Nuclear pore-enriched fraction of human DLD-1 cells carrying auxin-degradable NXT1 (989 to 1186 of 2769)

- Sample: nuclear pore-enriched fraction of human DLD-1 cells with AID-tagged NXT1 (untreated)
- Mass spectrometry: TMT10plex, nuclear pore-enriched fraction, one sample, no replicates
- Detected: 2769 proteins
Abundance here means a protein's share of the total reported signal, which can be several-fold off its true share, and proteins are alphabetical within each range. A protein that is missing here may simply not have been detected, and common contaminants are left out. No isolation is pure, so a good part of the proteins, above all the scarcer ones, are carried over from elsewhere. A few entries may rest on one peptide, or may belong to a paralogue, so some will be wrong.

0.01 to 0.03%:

| Gene name | Accession | Known location |
| --- | --- | --- |
| ABCC1 | P33527 | cell membrane and basolateral cell membrane |
| ABCF2 | Q9UG63 |  |
| ABRAXAS1 | Q6UWZ7 | nucleus |
| ACAA1 | P09110 | peroxisome |
| ACTG1 | P63261 | cytoplasm and cytoskeleton |
| ALDH16A1 | Q8IZ83 |  |
| APTX | Q7Z2E3 | nucleus and nucleoplasm |
| ARHGAP17 | Q68EM7 | membrane and cytoplasm |
| ARID4A | P29374 | nucleus |
| ARID4B | Q4LE39 | nucleus and cytoplasm |
| ATF7IP | Q6VMQ6 | nucleus |
| ATP6V1B2 | P21281 | apical cell membrane and melanosome |
| BAP1 | Q92560 | cytoplasm and nucleus |
| BAZ2A | Q9UIF9 | nucleus and nucleolus |
| BCOR | Q6W2J9 | nucleus |
| BEND3 | Q5T5X7 | nucleus and nucleolus |
| BLM | P54132 | nucleus |
| BRD1 | O95696 | nucleus and chromosome |
| BRD7 | Q9NPI1 | nucleus and chromosome |
| BRD9 | Q9H8M2 | nucleus |
| BTAF1 | O14981 | nucleus |
| CACTIN | Q8WUQ7 | nucleus and cytoplasm |
| CALR | P27797 | endoplasmic reticulum and cytoplasm |
| CBFB | Q13951 | nucleus |
| CBX4 | O00257 | nucleus |
| CCAR1 | Q8IX12 | cytoplasm and perinuclear region |
| CCDC50 | Q8IVM0 | cytoplasm |
| CCN1 | O00622 | secreted |
| CCNT1 | O60563 | nucleus |
| CCT2 | P78371 | cytoplasm |
| CCT8 | P50990 | cytoplasm and cytoskeleton |
| CD2BP2 | O95400 | cytoplasm and nucleus |
| CDC42BPG | Q6DT37 | cytoplasm |
| CDK1 | P06493 | nucleus and cytoplasm |
| CDKN2AIP | Q9NXV6 | nucleus and nucleoplasm |
| CHD9 | Q3L8U1 | cytoplasm and nucleus |
| CKAP2 | Q8WWK9 | cytoplasm and cytoskeleton |
| CLP1 | Q92989 | nucleus |
| COLGALT1 | Q8NBJ5 | endoplasmic reticulum |
| CORO7 | P57737 | Golgi and cytoplasmic vesicle |
| CRNKL1 | Q9BZJ0 | nucleus |
| CSTF2T | Q9H0L4 | nucleus |
| CUL1 | Q13616 |  |
| CUSTOS | Q96C57 | nucleus |
| CWC15 | Q9P013 | nucleus |
| CXXC1 | Q9P0U4 | nucleus |
| CYFIP1 | Q7L576 | cytoplasm and perinuclear region |
| DCAF13 | Q9NV06 | nucleus and nucleolus |
| DDB2 | Q92466 | nucleus and chromosome |
| DDOST | P39656 | endoplasmic reticulum |
| DDX54 | Q8TDD1 | nucleus and nucleolus |
| DHX16 | O60231 | nucleus and nucleoplasm |
| DHX57 | Q6P158 |  |
| DIAPH1 | O60610 | cell membrane and cell projection |
| DIS3 | Q9Y2L1 | cytoplasm and nucleus |
| DNAJC8 | O75937 | nucleus |
| EEFSEC | P57772 | cytoplasm and nucleus |
| EIF6 | P56537 | cytoplasm and nucleus |
| ELAVL1 | Q15717 | cytoplasm and nucleus |
| ELOB | Q15370 | nucleus |
| ENO1 | P06733 | cytoplasm and cell membrane |
| EPS8L2 | Q9H6S3 | cytoplasm and cell projection |
| EPS8L3 | Q8TE67 | cytoplasm |
| EXOSC1 | Q9Y3B2 | nucleus and nucleolus |
| EXOSC7 | Q15024 | nucleus and nucleolus |
| GGH | Q92820 | secreted and extracellular space |
| GLIPR2 | Q9H4G4 | Golgi |
| GPATCH8 | Q9UKJ3 |  |
| GRWD1 | Q9BQ67 | nucleus and nucleolus |
| GSK3B | P49841 | cytoplasm and nucleus |
| GTF2F2 | P13984 | nucleus |
| H1-10 | Q92522 | nucleus and chromosome |
| HIRA | P54198 | nucleus and pml body |
| HNRNPH3 | P31942 | nucleus |
| HSPD1 | P10809 | mitochondrion |
| ING3 | Q9NXR8 | nucleus |
| INO80 | Q9ULG1 | cytoplasm and nucleus |
| ITSN2 | Q9NZM3 | cytoplasm |
| KANSL3 | Q9P2N6 | nucleus and mitochondrion |
| KIAA1671 | Q9BY89 |  |
| KIDINS220 | Q9ULH0 | membrane and late endosome |
| KIF14 | Q15058 | nucleus and cytoplasm |
| KIF21A | Q7Z4S6 | cytoplasm and cytoskeleton |
| KIN | O60870 | nucleus and cytoplasm |
| KMT2A | Q03164 | nucleus |
| LARP1 | Q6PKG0 | cytoplasm and cytoplasmic granule |
| LENG8 | Q96PV6 |  |
| LRCH1 | Q9Y2L9 | cytoplasm |
| LRRC47 | Q8N1G4 |  |
| LYN | P07948 | cell membrane and nucleus |
| MAP4K3 | Q8IVH8 |  |
| MBD2 | Q9UBB5 | nucleus and chromosome |
| MED20 | Q9H944 | nucleus |
| MED25 | Q71SY5 | nucleus |
| MORF4L1 | Q9UBU8 | nucleus |
| MPG | P29372 | cytoplasm and mitochondrion |
| MTA3 | Q9BTC8 | nucleus and cytoplasm |
| MUC5AC | P98088 | secreted |
| MYADM | Q96S97 | membrane |
| NCAPD2 | Q15021 | nucleus and cytoplasm |
| NCAPH | Q15003 | nucleus and cytoplasm |
| NCBP3 | Q53F19 | nucleus and cytoplasm |
| NFIB | O00712 | nucleus |
| NFXL1 | Q6ZNB6 | membrane |
| NHSL1 | Q5SYE7 |  |
| NOP14 | P78316 | nucleus and nucleolus |
| NOSIP | Q9Y314 | cytoplasm and nucleus |
| NSMCE4A | Q9NXX6 | nucleus and chromosome |
| NSRP1 | Q9H0G5 | nucleus |
| NUP42 | O15504 | nucleus and nuclear pore complex |
| ODF2 | Q5BJF6 | cytoplasm and cytoskeleton |
| OGT | O15294 | nucleus and cytoplasm |
| PAK4 | O96013 | cytoplasm |
| PAPOLG | Q9BWT3 | nucleus |
| PDAP1 | Q13442 |  |
| PHC2 | Q8IXK0 | nucleus |
| PHC3 | Q8NDX5 | nucleus |
| PHGDH | O43175 |  |
| PHRF1 | Q9P1Y6 |  |
| PIK3C2A | O00443 | cell membrane and cytoplasmic vesicle |
| PIN4 | Q9Y237 | nucleus and nucleolus |
| PINX1 | Q96BK5 | nucleus and nucleolus |
| POGLUT1 | Q8NBL1 | endoplasmic reticulum |
| POLR1C | O15160 | nucleus and nucleolus |
| POLR1F | Q3B726 | nucleus and nucleolus |
| POLR2B | P30876 | nucleus |
| PPFIBP1 | Q86W92 | cytoplasm and cell cortex |
| PPIL4 | Q8WUA2 | nucleus |
| PPP1R12C | Q9BZL4 | cytoplasm and cytoskeleton |
| PPWD1 | Q96BP3 | nucleus |
| PRC1 | O43663 | nucleus and cytoplasm |
| PRPF31 | Q8WWY3 | nucleus and cajal body |
| PRPF38A | Q8NAV1 | nucleus |
| PRPF38B | Q5VTL8 | nucleus |
| PRR12 | Q9ULL5 | nucleus and postsynaptic density |
| PTBP3 | O95758 |  |
| PTPN6 | P29350 | cytoplasm and nucleus |
| RAC1 | P63000 | cell membrane and melanosome |
| RALGAPB | Q86X10 |  |
| RB1 | P06400 | nucleus and cytoplasm |
| RBM22 | Q9NW64 | nucleus and cytoplasm |
| RBMXL1 | Q96E39 | nucleus |
| RCOR3 | Q9P2K3 | nucleus |
| REXO4 | Q9GZR2 | nucleus and nucleolus |
| RNF2 | Q99496 | nucleus and cytoplasm |
| RPL12 | P30050 | cytoplasm |
| RPL18 | Q07020 | cytoplasm and cytosol |
| RPN2 | P04844 | endoplasmic reticulum |
| RPS10 | P46783 | cytoplasm and nucleus |
| RPS16 | P62249 | cytoplasm and nucleus |
| RPS23 | P62266 | cytoplasm and cytosol |
| RPS4X | P62701 | cytoplasm and nucleus |
| RPS8 | P62241 | cytoplasm and membrane |
| S100A10 | P60903 |  |
| SAP130 | Q9H0E3 | nucleus |
| SENP1 | Q9P0U3 | nucleus and cytoplasm |
| SETX | Q7Z333 | nucleus and nucleoplasm |
| SF3A2 | Q15428 | nucleus |
| SFSWAP | Q12872 | nucleus |
| SH3PXD2B | A1X283 | cytoplasm and cell projection |
| SHKBP1 | Q8TBC3 | lysosome |
| SLAIN2 | Q9P270 | cytoplasm and cytoskeleton |
| SLC2A1 | P11166 | cell membrane and melanosome |
| SMARCAL1 | Q9NZC9 | nucleus |
| SMNDC1 | O75940 | nucleus and cajal body |
| SNRNP27 | Q8WVK2 | nucleus |
| SNX9 | Q9Y5X1 | cytoplasmic vesicle membrane and cell membrane |
| SPAST | Q9UBP0 | membrane and endoplasmic reticulum |
| SPTY2D1 | Q68D10 | nucleus and nucleolus |
| STEEP1 | Q9H5V9 | cytoplasm and endoplasmic reticulum |
| TAF2 | Q6P1X5 | nucleus |
| TAOK1 | Q7L7X3 | cytoplasm |
| TARS1 | P26639 | cytoplasm |
| TBL1XR1 | Q9BZK7 | nucleus |
| TFCP2 | Q12800 | nucleus |
| TFRC | P02786 | cell membrane and melanosome |
| TLK2 | Q86UE8 | nucleus and nucleoplasm |
| TOR1AIP1 | Q5JTV8 | nucleus |
| TUBB6 | Q9BUF5 | cytoplasm and cytoskeleton |
| TUBG1 | P23258 | cytoplasm and cytoskeleton |
| TUBGCP3 | Q96CW5 | cytoplasm and cytoskeleton |
| TXNIP | Q9H3M7 | cytoplasm and nucleus |
| UBN1 | Q9NPG3 | nucleus and nucleoplasm |
| UPF1 | Q92900 | cytoplasm and p-body |
| USP36 | Q9P275 | nucleus and nucleolus |
| UTP3 | Q9NQZ2 | nucleus and nucleolus |
| UTP6 | Q9NYH9 | nucleus and nucleolus |
| VDAC1 | P21796 | mitochondrion and cell membrane |
| WDR11 | Q9BZH6 | cytoplasm and cytoskeleton |
| WDR12 | Q9GZL7 | nucleus and nucleolus |
| WDR46 | O15213 | nucleus and nucleolus |
| XRN1 | Q8IZH2 | cytoplasm |
| YEATS4 | O95619 | nucleus |
| YES1 | P07947 | cell membrane and cytoplasm |
| YTHDF2 | Q9Y5A9 | cytoplasm and cytosol |
| ZFC3H1 | O60293 | nucleus |
| ZNF516 | Q92618 | nucleus |
| ZNF609 | O15014 | nucleus |